## Sus scrofa MOCS2 (Molybdopterin synthase catalytic subunit)

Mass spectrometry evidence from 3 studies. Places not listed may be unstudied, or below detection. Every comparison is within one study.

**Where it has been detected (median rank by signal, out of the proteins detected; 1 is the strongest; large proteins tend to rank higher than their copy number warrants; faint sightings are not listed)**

• liver  rank 1700 of 5600 (1 study)
• longissimus dorsi muscle  rank 3400 of 5100 (1 study)
• pancreas  rank 3800 of 6000 (1 study)